## Homo sapiens SRCIN1 (SRC kinase signaling inhibitor 1)

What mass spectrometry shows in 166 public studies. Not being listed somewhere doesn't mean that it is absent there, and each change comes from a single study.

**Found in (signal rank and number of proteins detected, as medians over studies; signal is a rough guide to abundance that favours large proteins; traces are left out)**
- premotor cortex	no. 140 of 3700 (1 study)
- stool	no. 51 of 370 (1 study)
- sensorimotor cortex	no. 240 of 3200 (1 study)
- hippocampal graft (Homo sapiens with Mus musculus)	no. 390 of 7600 (1 study)
- middle temporal gyrus	no. 250 of 3200 (1 study)
- CA1 region of hippocampus	no. 410 of 5300 (1 study)
- entorhinal cortex	no. 400 of 4800 (1 study)
- perirhinal cortex	no. 440 of 4900 (1 study)
- transplanted colon organoids	no. 490 of 4700 (1 study)
- hippocampus	no. 470 of 4100 (4 studies, 420 to 1200)
- prefrontal cortex	no. 590 of 5000 (2 studies, 220 to 950)
- motor cortex	no. 540 of 3000 (1 study)
- dental pulp stem cells	no. 690 of 4400 (1 study)
- temporal cortex	no. 860 of 4800 (2 studies, 660 to 1100)
- iPSC-derived neural cells	no. 1100 of 8300 (1 study)
- cerebellum	no. 820 of 3700 (5 studies, 500 to 1300)
- white matter	no. 750 of 3100 (4 studies, 630 to 1000)
- cerebral cortex	no. 1000 of 5500 (5 studies, 420 to 2200)
- brainstem	no. 950 of 4000 (1 study)
- cerebellar cortex	no. 580 of 1500 (1 study)
- brain	no. 1100 of 4500 (4 studies, 880 to 1600)
- BT-474 cells	no. 1200 of 5800 (4 studies, 940 to 3000)
- substantia nigra	no. 1200 of 4800 (3 studies, 610 to 1500)
- 2-cell embryo	no. 1300 of 6100 (1 study)
- germinal vesicle oocytes	no. 1500 of 6000 (1 study)
- Purkinje cells	no. 1200 of 3400 (1 study)
- BT-20 cells	no. 1800 of 8100 (1 study)
- temporal lobe	no. 1300 of 3800 (1 study)
- hCMEC/D3 cells	no. 1200 of 3200 (1 study)
- iPSC-derived dopaminergic neurons	no. 2000 of 8800 (1 study)
- occipital cortex	no. 1300 of 3800 (1 study)
- iPSC-derived retinal pigment epithelium	no. 1800 of 7600 (1 study)
- parietal cortex	no. 1300 of 3700 (1 study)
- cortical organoids	no. 1500 of 4900 (3 studies, 760 to 1800)
- cancer cell lines	no. 1900 of 7300 (1 study)
- glioblastoma tumor	no. 1300 of 3100 (1 study)
- frontal cortex	no. 1500 of 3900 (4 studies, 550 to 2300)
- heart	no. 1100 of 2000 (1 study)
- blastocyst	no. 1900 of 5800 (1 study)
- amygdala	no. 1000 of 1700 (1 study)
- lung tumor	no. 2100 of 6800 (2 studies, 1600 to 2600)
- small airway	no. 1300 of 2600 (1 study)
- iPSC-derived neuronal cells	no. 2200 of 7600 (1 study)
- dorsolateral prefrontal cortex	no. 1400 of 2800 (1 study)
- iPSC-derived cortical neurons	no. 1900 of 5500 (2 studies, 420 to 3400)
- induced neurons	no. 2200 of 6700 (4 studies, 1000 to 4000)
- olfactory bulb	no. 1500 of 3000 (2 studies, 1400 to 1500)
- liver	no. 2500 of 7000 (3 studies, 2200 to 3200)
- medulloblastoma	no. 2900 of 8200 (1 study)
- medulloblastoma tumor	no. 2900 of 8300 (1 study)
- hepatocytes	no. 2300 of 5200 (2 studies, 1800 to 2900)
- nasal mucosa	no. 2000 of 4000 (1 study)
- iPSC-derived neurons	no. 2700 of 6800 (4 studies, 1100 to 3100)
- dentate gyrus	no. 2300 of 4900 (1 study)
- LNCaP AI cells	no. 2800 of 6700 (1 study)
- mammary xenograft tumor (Homo sapiens with Mus musculus)	no. 3100 of 8100 (1 study)
- honeycomb cyst airway	no. 2100 of 3500 (1 study)
- glioblastoma	no. 2300 of 4300 (2 studies, 390 to 4200)
- lung	no. 2900 of 6700 (2 studies, 2600 to 3100)
- midbrain organoids	no. 2400 of 4400 (2 studies, 1600 to 3100)
- pluripotent stem cell-derived neurons	no. 2400 of 4100 (1 study)
- cerebral organoids	no. 3000 of 6500 (6 studies, 1900 to 4400)
- KCNR cells	no. 3500 of 8700 (1 study)
- colon goblet cells	no. 3100 of 6800 (1 study)
- TT cells	no. 3400 of 8100 (1 study)
- retinal pigment epithelium	no. 3400 of 7100 (1 study)
- pancreatic neuroendocrine neoplasm	no. 3400 of 7000 (1 study)
- HT-29 cells	no. 3700 of 7500 (1 study)
- MAST109 cells	no. 4100 of 8700 (1 study)
- breast tumor	no. 3400 of 5800 (2 studies)
- high-grade glioma	no. 3100 of 4600 (1 study)
- HepG2 cells	no. 3700 of 6700 (3 studies, 1200 to 4700)
- Mast97 cells	no. 4300 of 8700 (1 study)
- metastatic pancreatic ductal adenocarcinoma tumor	no. 3900 of 7000 (1 study)
- SH-SY5Y cells	no. 4500 of 9000 (4 studies, 3500 to 6100)
- D283 Med cells	no. 4600 of 9600 (1 study)
- breast	no. 4100 of 7300 (1 study)
- COR-L24 cells	no. 4400 of 8500 (1 study)
- KYSE-270 cells	no. 4400 of 8300 (1 study)
- Calu-3 cells	no. 4200 of 7400 (1 study)
- iPSC-derived midbrain dopaminergic neurons	no. 4100 of 6800 (2 studies, 3400 to 4800)
- MDA-MB-468 cells	no. 4700 of 8800 (2 studies, 4400 to 5000)
- Calu-3 cells (Homo sapiens with Severe acute respiratory syndrome coronavirus 2)	no. 4300 of 7400 (1 study)
- Caco-2 cells (Homo sapiens with Severe acute respiratory syndrome coronavirus 2)	no. 4400 of 7400 (1 study)
- Caco-2 cells	no. 4500 of 7400 (1 study)
- LNCaP cells	no. 4700 of 7600 (2 studies, 3800 to 5600)
- pancreatic islets	no. 4600 of 6900 (1 study)
- 22Rv1 cells	no. 4800 of 7300 (1 study)
- MCF7 cells	no. 5100 of 8300 (3 studies, 2000 to 5500)
- colon organoids	no. 4900 of 7500 (1 study)
- prostate cancer cells	no. 5600 of 9600 (1 study)
- A2780 cells	no. 5000 of 7600 (2 studies, 4600 to 5400)
- Huh7 cells	no. 6200 of 11000 (1 study)
- NCI-H660 cells	no. 5900 of 9500 (1 study)
- SK-N-BE(2) cells	no. 5300 of 7600 (1 study)
- iPSC-derived cardiomyocytes	no. 6400 of 11000 (1 study)
- MD55A3 cells	no. 5300 of 7700 (1 study)
- HCT116 cells	no. 5800 of 8800 (2 studies, 4500 to 7100)
- 1321N1 cells	no. 6600 of 11000 (1 study)
- LS180 cells	no. 7100 of 11000 (1 study)
- SK-MEL-28 cells	no. 7400 of 11000 (1 study)

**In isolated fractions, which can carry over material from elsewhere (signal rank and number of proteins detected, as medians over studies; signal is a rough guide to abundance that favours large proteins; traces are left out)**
- angular gyrus, sarkosyl-insoluble fraction	no. 34 of 7500 (1 study)
- cerebral cortex, synaptoneurosomes	no. 200 of 5400 (1 study)
- brain, sarkosyl-insoluble fraction	no. 140 of 2500 (1 study)
- cerebral cortex, insoluble fraction	no. 130 of 1200 (1 study)
- spinal cord, synaptoneurosomes	no. 320 of 5500 (1 study)
- brain white matter, myelin	no. 630 of 4600 (1 study)
- frontal cortex, sarkosyl-insoluble fraction	no. 470 of 2100 (1 study)
- colorectal cancer organoids, culture medium	no. 630 of 3700 (1 study)
- angular gyrus, Sarkosyl-soluble fraction	no. 730 of 4000 (1 study)
- retina, RIPA buffer extract	no. 850 of 4600 (1 study)
- cerebral cortex, sarkosyl-insoluble fraction	no. 550 of 1800 (1 study)
- hippocampus, lysis buffer extract	no. 1000 of 4300 (1 study)
- hippocampus, RIPA buffer extract	no. 1100 of 4200 (1 study)

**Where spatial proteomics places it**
- nucleus (UniProt gives cytoplasm and cytoskeleton)	U2OS cells, NCI-H2009 cells
- mitochondrion (UniProt gives cytoplasm and cytoskeleton)	NCI-H1568 cells
- plasma membrane (UniProt gives cytoplasm and cytoskeleton)	HEK293 cells

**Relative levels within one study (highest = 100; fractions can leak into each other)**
- biliary tract cancer cell lines 100, breast cancer cell lines 38, prostate cancer cell lines 33, endometrium cancer cell lines 23, down to thyroid cancer cells 7
- HCC1954 cells 100, HCC1569 cells 74, LCC2 cells 60, HCC70 cells 60, down to BT-549 cells 29
- BT-20 cells 100, T47D cells 95, HCC1419 cells 92, HCC38 cells 76, down to CAL-51 cells 29
- MDA-MB-453 cells 100, SUM185PE cells 91, HCC1599 cells 74, HCC1937 cells 69, down to MDA-MB-231 cells 33
- TT cells 100, COR-L24 cells 61, KYSE-270 cells 53

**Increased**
- day 43 vs day 0 of differentiation [human cerebral organoids derived from stem cells]: 1.4x (n=4)
- day 70 vs day 0 of differentiation [human cerebral organoids derived from stem cells]: 1.9x (n=4)
- day 120 vs day 0 of differentiation [human cerebral organoids derived from stem cells]: 1.9x (n=4)
- cortical organoids (IDMA medium) vs undifferentiated iPSCs [10-week cortical organoids differentiated from human induced pluripotent stem cells vs human induced pluripotent stem cells (UCLiOO017-A-1 line)]: quantified only in IDMA organoid (n=3)
- cortical organoids (BrainPhys medium) vs undifferentiated iPSCs [10-week cortical organoids differentiated from human induced pluripotent stem cells vs human induced pluripotent stem cells (UCLiOO017-A-1 line)]: quantified only in BrainPhys organoid (n=3)
- 14 days of differentiation (PBS) vs undifferentiated [human neural stem cells differentiated in culture for 14 days vs human neural stem cells in culture]: 6.4x (n=3)
- rosiglitazone vs solvent control [adipocytes differentiated in culture from stromal vascular fraction cells of human subcutaneous adipose tissue]: quantified only in rosiglitazone (n=7)
- Ngn2-induced neurons (18 days) vs hiPSCs [human hiPSC-derived Ngn2-induced neurons vs human hiPSCs]: 40x (n=2)
- day 4 vs day 0 of neuronal differentiation [H9 human embryonic stem cells differentiating into induced neurons by NGN2 induction]: 1.5x (n=2)
- day 6 vs day 0 of neuronal differentiation [H9 human embryonic stem cells differentiating into induced neurons by NGN2 induction]: 1.7x (n=2)
- day 8 vs day 0 of neuronal differentiation [H9 human embryonic stem cells differentiating into induced neurons by NGN2 induction]: 3.3x (n=2)
- day 10 vs day 0 of neuronal differentiation [H9 human embryonic stem cells differentiating into induced neurons by NGN2 induction]: 5.4x (n=2)
- day 12 vs day 0 of neuronal differentiation [H9 human embryonic stem cells differentiating into induced neurons by NGN2 induction]: 9x (n=2)
- day 7 of neuronal induction vs undifferentiated iPSCs [human iPSC-derived cells carrying doxycycline-inducible NGN2, cultured feeder-free]: 5.3x (n=3)
- day 14 of neuronal induction vs undifferentiated iPSCs [human iPSC-derived cells carrying doxycycline-inducible NGN2, cultured feeder-free]: 7.5x (n=3)
- day 7 of neuronal differentiation vs undifferentiated iPSCs [human KOLF2.1J iPSCs differentiated into neurons in culture]: 100x (n=5)
- day 10 of neuronal differentiation vs undifferentiated iPSCs [human KOLF2.1J iPSCs differentiated into neurons in culture]: 150x (n=5)
- day 14 of neuronal differentiation vs undifferentiated iPSCs [human KOLF2.1J iPSCs differentiated into neurons in culture]: 170x (n=5)
- day 21 of neuronal differentiation vs undifferentiated iPSCs [human KOLF2.1J iPSCs differentiated into neurons in culture]: 170x (n=5)
- day 28 of neuronal differentiation vs undifferentiated iPSCs [human KOLF2.1J iPSCs differentiated into neurons in culture]: 200x (n=5)
- day 15 of differentiation vs day 0, wild type [human LUHMES cells differentiated towards neurons in culture]: quantified only in WT day 15 (n=3)
- long-term estrogen-deprived (LTED) cells in their own estrogen-free medium vs parental cells in normal medium [human MCF7 breast cancer cells]: 1.8x (n=3)
- long-term estrogen deprivation vs parental regular medium [human MCF7 breast cancer cells]: 1.9x (n=3)
- doxycycline-induced CDS2 knockout vs DMSO vehicle [human OMM2.5 uveal melanoma cells expressing Cas9 with a doxycycline-inducible CDS2 sgRNA]: 1.4x (n=3)
- rosiglitazone vs DMSO (4 days) [in vitro differentiated human SGBS adipocytes]: 2.6x (n=4)
- 10 µM TBBPS vs DMSO (4 days) [in vitro differentiated human SGBS adipocytes]: 2.1x (n=4)
- 10 µM TCBPS vs DMSO (4 days) [in vitro differentiated human SGBS adipocytes]: 1.9x (n=4)
- rosiglitazone vs DMSO (8 days) [in vitro differentiated human SGBS adipocytes]: 3.5x (n=3); this study has 2 more such comparisons
- day 90 vs day 60 [intact dorsal forebrain-enriched telencephalic organoids grown from human H9 embryonic stem cells]: 1.6x (n=3)

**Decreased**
- vemurafenib (24 h) vs untreated [human A375 melanoma cells]: 1.8x (n=3)
- triple-negative breast tumor vs matched adjacent non-tumor tissue [surgically resected breast tissue from patients with triple-negative breast cancer]: 1.7x (n=9)
- chronic heat stress 39 °C for 1 day vs 37 °C, wild type [human HEK293T cells]: 1.6x (n=3)
- PNPLA3-I148M vs wild-type PNPLA3, both treated with oleic acid for 16 h [human Hep3B hepatoma cells with endogenous PNPLA3 (HiBiT-tagged)]: 1.4x (n=8)
- squamous cell carcinoma vs adenocarcinoma [early-stage non-small cell lung cancer tumours]: 1.7x (n=32)
- fragile X syndrome vs control [neurons differentiated from human pluripotent stem cells]: 1.6x (n=4)
- 48 h after enzymatic dissociation vs undissociated monolayer [human induced pluripotent stem cell-derived retinal pigment epithelium monolayers]: 1.7x (n=3)
- fixed for 20 min (0.1) vs fresh [single human RKO cells]: 1.7x (n=17)
- fixed for 20 min (0.3) vs fresh [single human RKO cells]: 1.5x (n=17)
- fixed for 20 min (1) vs fresh [single human RKO cells]: 1.6x (n=17)
- MS chronic inactive lesion vs control white matter [laser-microdissected formalin-fixed post-mortem human brain tissue]: 16x (n=3)
- MS chronic inactive lesion vs MS periplaque white matter [laser-microdissected formalin-fixed post-mortem human brain tissue]: 15x (n=3)

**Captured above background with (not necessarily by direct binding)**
- EPHB6-BirA*-FLAG pull-down vs YFP-BirA*-FLAG control [streptavidin pull-downs from human Flp-In T-REx HEK293 cells expressing BirA* fusion proteins, treated with tetracycline and biotin]: quantified only in EPHB6 bait (n=3)
- GFP-TRIB2 pull-down vs GFP alone [anti-GFP pull-downs from human HEK293T cells transiently expressing GFP-fusion proteins]: quantified only in TRIB2 (n=3)
- FLAG-STREP-Elongin-C/MYC-Elongin-B pull-down vs FLAG-STREP empty vector pull-down [anti-FLAG/STREP affinity purifications from human HEK293T cells]: quantified only in Elongin-C bait (n=3)
- VPS72 antibody IP vs GFP antibody IP [native mononucleosome chromatin immunoprecipitates from human HEK293T cells]: quantified only in VPS72 IP (n=2)
- PRICKLE2 miniTurboID vs miniTurboID alone [streptavidin pull-downs of biotinylated proteins from human HEK293 T-REx cells expressing miniTurboID-V5]: 3x (n=5)
- PRICKLE3 miniTurboID vs miniTurboID alone [streptavidin pull-downs of biotinylated proteins from human HEK293 T-REx cells expressing miniTurboID-V5]: 6.3x (n=5)
- BirA-alpha-catenin pull-down vs BirA empty vector [streptavidin pull-downs from human Hep3B hepatocellular carcinoma cells expressing doxycycline-induced BirA-tagged proteins]: quantified only in BirA-CTNNA1 (n=4)

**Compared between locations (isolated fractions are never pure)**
- late vs early endosomes, infected without amphotericin B [Homo sapiens A549 cells]: 3x lower (n=3)
- isolated cerebral vessels vs bulk cortical tissue [cortical brain tissue of healthy adult humans]: 7.1x lower (n=4)
- FOXJ1-positive vs FOXJ1-negative epithelium [laser-microdissected epithelial cells from human fallopian tube lesions and high-grade serous carcinoma]: 3.4x higher (n=25)
- hepatic stellate cells vs hepatocytes [Homo sapiens]: quantified only in Hepatocytes (n=3)
- neurites vs somata, wild-type ZNF804A [Homo sapiens iPSC-derived cortical neurons]: 1.5x higher (n=5)
- liver sinusoidal endothelial cells vs hepatocytes [Homo sapiens]: quantified only in Hepatocytes (n=3)

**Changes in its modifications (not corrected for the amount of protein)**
- S1003 phosphorylation (Q9C0H9): 4 days vs 0 min of differentiation [human pluripotent stem cells differentiating into cerebral organoids]: 1.4x higher (n=4)
- S1003 phosphorylation (Q9C0H9): 8 days vs 0 min of differentiation [human pluripotent stem cells differentiating into cerebral organoids]: 1.5x higher (n=4)
- S1003 phosphorylation (Q9C0H9): MRTX1257 (24 h) vs DMSO [human SW837 colorectal cancer cells]: 1.4x higher (n=4)
- S165 phosphorylation (Q9C0H9): copanlisib plus subasumstat (24 h) vs vehicle control (24 h) [human pancreatic ductal adenocarcinoma cells]: 1.6x higher (n=3)
- S165 phosphorylation (Q9C0H9): 4 days vs 0 min of differentiation [human pluripotent stem cells differentiating into cerebral organoids]: 1.7x higher (n=4)
- S165 phosphorylation (Q9C0H9): 8 days vs 0 min of differentiation [human pluripotent stem cells differentiating into cerebral organoids]: 2.3x higher (n=4)
- S169 phosphorylation (Q9C0H9): 10% serum (10 min) vs untreated [human BT-474 cells]: 1.6x lower (n=4)
- S289 phosphorylation (Q9C0H9): MRTX1257 (72 h) vs DMSO [human SW837 colorectal cancer cells]: 2.4x higher (n=4)
- S324 phosphorylation (Q9C0H9): 10% serum (10 min) vs untreated [human ML-1 cells]: 18x lower (n=4)
- S343 phosphorylation (Q9C0H9): 10% serum (10 min) vs untreated [human HepG2 cells]: 11x higher (n=4)
- S366 phosphorylation (Q9C0H9): 10% serum (10 min) vs untreated [human BT-474 cells]: 33x lower (n=4)
- S431 phosphorylation (Q9C0H9): 10% serum (10 min) vs untreated [human BT-474 cells]: 3.2x lower (n=4)
- S434 phosphorylation (Q9C0H9): 10% serum (10 min) vs untreated [human BT-474 cells]: 3.5x lower (n=4)
- S45 phosphorylation (Q9C0H9): glucagon vs vehicle [human hepatocellular carcinoma cells, phosphopeptide-enriched]: 5.5x higher (n=4)
- S45 phosphorylation (Q9C0H9): 2 µM rosiglitazone vs solvent control [differentiated human SGBS adipocytes at day 12]: 15x higher (n=4)
- S45 phosphorylation (Q9C0H9): 1Ins analog (10 nM, 15 min) vs unstimulated [human SH-SY5Y neuroblastoma cells, serum-starved for 4 h]: 1.9x higher (n=6)
- S493 and/or Y495 and/or S496 phosphorylation (Q9C0H9): IGF-1 (10 nM, 15 min) vs unstimulated [human SH-SY5Y neuroblastoma cells, serum-starved for 4 h]: 3.2x lower (n=6)
- S496 phosphorylation (Q9C0H9): 10% serum (10 min) vs untreated [human BT-474 cells]: 2.6x lower (n=4)
- S513 phosphorylation (Q9C0H9): 10% serum (10 min) vs untreated [human BT-474 cells]: 1.9x higher (n=4)
- S513 phosphorylation (Q9C0H9): 10% serum (10 min) vs untreated [human HepG2 cells]: 3.1x higher (n=4)
- S53 phosphorylation (Q9C0H9): 10% serum (10 min) vs untreated [human BT-474 cells]: 4.4x lower (n=4)
- S616 phosphorylation (Q9C0H9): 10% serum (10 min) vs untreated [human ML-1 cells]: 2.4x lower (n=4)
- S64 phosphorylation (Q9C0H9): 10% serum (10 min) vs untreated [human ML-1 cells]: 2.2x lower (n=4)
- S857 phosphorylation (Q9C0H9): 10% serum (10 min) vs untreated [human BT-474 cells]: 4x lower (n=4)
- S866 phosphorylation (Q9C0H9): 10% serum (10 min) vs untreated [human HaCaT cells]: 21x higher (n=4)
- S875 phosphorylation (Q9C0H9): 10% serum (10 min) vs untreated [human HepG2 cells]: 120x lower (n=4)
- S907 phosphorylation (Q9C0H9): 10% serum (10 min) vs untreated [human BT-474 cells]: 3x lower (n=4)
- S987 phosphorylation (Q9C0H9): 10% serum (10 min) vs untreated [human HaCaT cells]: 2.3x higher (n=4)
- S987 phosphorylation (Q9C0H9): 4 days vs 0 min of differentiation [human pluripotent stem cells differentiating into cerebral organoids]: 2.6x higher (n=4)
- S987 phosphorylation (Q9C0H9): 8 days vs 0 min of differentiation [human pluripotent stem cells differentiating into cerebral organoids]: 2.4x higher (n=4)
- T122 phosphorylation (Q9C0H9): 10% serum (10 min) vs untreated [human BT-474 cells]: 5.7x lower (n=4)
- T58 phosphorylation (Q9C0H9): 10% serum (10 min) vs untreated [human ML-1 cells]: 1.7x higher (n=4)
- Y332 phosphorylation (Q9C0H9): 10% serum (10 min) vs untreated [human ML-1 cells]: 5.2x higher (n=4)
- Y340 phosphorylation (Q9C0H9): 10% serum (10 min) vs untreated [human ML-1 cells]: 6.1x lower (n=4)